## Chlamydomonas reinhardtii CHLRE_06g300700v5, NAD(P)-binding domain-containing protein

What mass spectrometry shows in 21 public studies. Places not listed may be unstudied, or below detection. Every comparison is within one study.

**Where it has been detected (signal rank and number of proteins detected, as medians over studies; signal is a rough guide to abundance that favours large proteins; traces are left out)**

* cultured cells | rank 500 of 2600 (19 studies, middle half 360 to 570)

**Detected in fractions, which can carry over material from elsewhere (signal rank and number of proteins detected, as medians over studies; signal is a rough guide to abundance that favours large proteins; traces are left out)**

* cultured cells, thylakoids | rank 340 of 2200 (1 study)
* cultured cells, membranes | rank 430 of 1800 (1 study)